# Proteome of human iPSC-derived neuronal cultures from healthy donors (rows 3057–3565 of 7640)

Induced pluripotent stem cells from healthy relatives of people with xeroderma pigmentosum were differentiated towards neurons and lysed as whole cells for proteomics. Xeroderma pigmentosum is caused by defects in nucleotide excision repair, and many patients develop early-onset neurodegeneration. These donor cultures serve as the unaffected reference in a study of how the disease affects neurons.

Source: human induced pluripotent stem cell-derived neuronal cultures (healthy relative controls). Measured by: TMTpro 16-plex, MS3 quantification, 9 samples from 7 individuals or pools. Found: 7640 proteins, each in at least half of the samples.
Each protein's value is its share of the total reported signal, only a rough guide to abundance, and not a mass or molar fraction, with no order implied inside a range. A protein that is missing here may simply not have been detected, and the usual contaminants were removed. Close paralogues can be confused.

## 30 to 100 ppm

- AAAS
- ACAD8
- ACADSB
- ACAP2
- ACP2
- ADGRL3
- AHCYL1
- AKAP1
- AKR1C1
- ALCAM
- AMER2
- ANAPC1
- ANKLE2
- ANKRD28
- ANKZF1
- AP3S1
- AP4E1
- APBB1
- APOO
- APOOL
- APPL2
- APRT
- APTX
- ARFGAP2
- ARFIP1
- ARHGEF10L
- ARIH2
- ARL8A
- ARL8B
- ARMC9
- ARPIN
- ASAP3
- ASIC1
- ASPSCR1
- ATAD2
- ATG4B
- ATP11C
- ATP5MC1
- ATP6AP2
- ATP6V1G1
- AVL9
- B3GLCT
- BABAM1
- BACC1
- BAG1
- BAG2
- BAZ1A
- BCAR1
- BCKDHA
- BCS1L
- BMS1
- BUD13
- BUD31
- C11orf54
- C11orf98
- C1orf198
- CAAP1
- CADM4
- CAMLG
- CAPNS1
- CASP3
- CBLB
- CCDC134
- CCDC90B
- CCNK
- CCNT1
- CCNT2
- CCP110
- CCZ1B
- CELF2
- CENPF
- CEP41
- CEP43
- CHCHD6
- CHD9
- CHLSN
- CHMP6
- CIAO1
- CLCN6
- CLN5
- CLPTM1L
- CLU
- COA3
- COMMD8
- COX6B1
- COX7A2L
- COX7C
- CPVL
- CRTAP
- CRTC1
- CSTF1
- CYB5R1
- CYC1
- CYP20A1
- CYP51A1
- DAB2IP
- DAG1
- DBT
- DCAF13
- DCC
- DCP1B
- DDI2
- DDX10
- DDX19B
- DDX20
- DDX47
- DDX50
- DENND10
- DGLUCY
- DIP2C
- DNAJB5
- DOCK6
- DPAGT1
- DPH6
- DR1
- DUT
- DYNC2H1
- DYNLL1
- DYRK1A
- EFNB1
- EIF4H
- ELAPOR2
- ELAVL4
- ELP2
- EMG1
- EP300
- EPHA2
- EPHX1
- EPN1
- ERMP1
- ESYT2
- ETHE1
- EXD2
- EXOC6
- EXOSC3
- EXOSC5
- EXOSC8
- FAM193A
- FAM32A
- FANCD2
- FBN2
- FBXW11
- FHIP2A
- FIG4
- FIS1
- FKBP7
- FLAD1
- FN3KRP
- GAB2
- GABARAP
- GADD45GIP1
- GALC
- GALNT1
- GATM
- GCSH
- GDAP1L1
- GFM2
- GID8
- GIPC1
- GLE1
- GLS
- GLTP
- GMPPB
- GNA11
- GNAI3
- GNG2
- GORASP2
- GPAT4
- GPC4
- GRAMD4
- GRK2
- GRK5
- GSDME
- GSTCD
- GSTK1
- GSTZ1
- GTF2A1
- GTF3C2
- GUK1
- HAT1
- HDAC5
- HDDC2
- HEATR3
- HIBADH
- HIF1AN
- HMGCL
- HPRT1
- HS2ST1
- HSPA14
- IDH3B
- IFT122
- IFT140
- IFT56
- IGDCC3
- INPP4A
- INPP5B
- INTS11
- INTS14
- INTS7
- ISOC1
- ITCH
- ITGA7
- JAG1
- JAKMIP2
- KBTBD11
- KDM5A
- KDM6A
- KIAA0319L
- KNTC1
- KPNA4
- KRAS
- L2HGDH
- LAMC1
- LAMP1
- LAMP2
- LAMTOR1
- LARP4B
- LCLAT1
- LDAH
- LEO1
- LGALSL
- LIN28B
- LMF2
- LRWD1
- LUZP1
- LY6H
- M6PR
- MAK16
- MAP4K5
- MAPK7
- MAPK8
- MARK2
- MAZ
- MBD1
- MBOAT7
- MCAM
- MCU
- MED10
- MED15
- MEPCE
- METTL13
- METTL26
- MEX3A
- MGME1
- MICALL1
- MIF
- MIPEP
- MKRN2
- MPG
- MPHOSPH8
- MRPL22
- MRPL28
- MRPL30
- MRPL38
- MRPL40
- MRPL41
- MRPL45
- MRPL47
- MRPS16
- MRPS25
- MRPS26
- MRPS35
- MRPS7
- MTX1
- MYDGF
- N4BP2
- NAA16
- NACAD
- NAGA
- NAXD
- NCBP3
- NCK1
- NCOA2
- NCS1
- NCSTN
- NDNF
- NDRG4
- NDUFA11
- NDUFA8
- NDUFB3
- NDUFB5
- NDUFB9
- NDUFC2
- NDUFS4
- NECTIN2
- NENF
- NFYB
- NFYC
- NGLY1
- NIF3L1
- NIPSNAP3A
- NKTR
- NME7
- NOL7
- NOL8
- NPC1
- NPTN
- NSRP1
- NSUN5
- NUBP2
- NUDCD2
- NUDT16
- NUF2
- NUP43
- NVL
- OBI1
- OCIAD1
- OCIAD2
- OSTC
- PAK1IP1
- PAK4
- PALM2AKAP2
- PALS1
- PAM16
- PARD3
- PARVA
- PAXX
- PCP4
- PCSK1N
- PDE1B
- PDIA5
- PDLIM3
- PDZD8
- PELO
- PEX11B
- PIGT
- PIK3CA
- PIKFYVE
- PJA2
- PKN1
- PLOD3
- PLPPR3
- PNISR
- POGLUT3
- POLE3
- POLR2I
- POLR2J
- POLR3A
- PPCS
- PPFIA1
- PPFIBP1
- PPM1E
- PPOX
- PPP1R12C
- PPP1R1A
- PPP2R5B
- PRKACA
- PRKCA
- PRKRIP1
- PRKX
- PRPS2
- PRRT2
- PSD3
- PTGR2
- PTRH2
- PUDP
- PUS1
- PYCR1
- PYCR2
- QTRT1
- RAB22A
- RAB2B
- RAB33A
- RAB3B
- RAB5A
- RAB8B
- RAB9A
- RABL3
- RAP2B
- RAVER1
- RBBP7
- RBM34
- RBPJ
- RCOR1
- RCOR3
- REM2
- RHOT2
- RILPL1
- RIPOR1
- RMDN3
- RNGTT
- ROBO1
- RRP36
- RRP8
- RSRC2
- SAMHD1
- SAP130
- SCFD2
- SCPEP1
- SCRN3
- SDAD1
- SEC11C
- SERPINB9
- SETD1A
- SF3B5
- SH3BGRL3
- SH3GLB1
- SH3KBP1
- SHPK
- SIRT2
- SLC1A5
- SLC2A1
- SLC38A10
- SLC4A7
- SMAP1
- SMPD3
- SMYD3
- SNRPB2
- SNRPD3
- SNU13
- SORL1
- SOS1
- SPCS3
- SPG21
- SPG7
- SRP19
- SRPK1
- SRR
- SRSF12
- STMN4
- SURF6
- TAF2
- TAF4
- TAGLN2
- TAOK2
- TBC1D17
- TBCEL
- TECR
- TENM4
- THOC6
- THOC7
- TIMM10
- TIMM13
- TIMM8B
- TJP2
- TLE3
- TM7SF2
- TMEM209
- TMF1
- TMTC4
- TNIK
- TOLLIP
- TOMM20
- TOMM5
- TOR1A
- TP53I11
- TP53RK
- TPM1
- TPM2
- TPX2
- TRAF3
- TRAPPC11
- TRAPPC12
- TRIM3
- TRIM32
- TRIOBP
- TRIP10
- TRIP13
- TRMT1
- TSPAN6
- TTC1
- TTC19
- TTC28
- TTC5
- TUBA4A
- TUBGCP6
- TXNDC9
- TYMS
- UBAC1
- UBE2G1
- UBL4A
- UCHL3
- UFC1
- UHRF2
- UQCC2
- UQCRH
- URI1
- USP22
- USP34
- USP4
- USP8
- UTP11
- VAMP7
- VKORC1L1
- VPS25
- VPS28
- VSNL1
- WBP4
- WDR11
- WDR19
- WDR41
- WDR7
- WIPI2
- WNT7A
- XRCC4
- YAP1
- YEATS2
- YTHDC2
- YTHDF1
- YTHDF3
- ZBTB10
- ZKSCAN1
- ZMIZ1
- ZNF48
- ZNF536
- ZNF622
- ZNF706
- ZNF787
- ZYG11B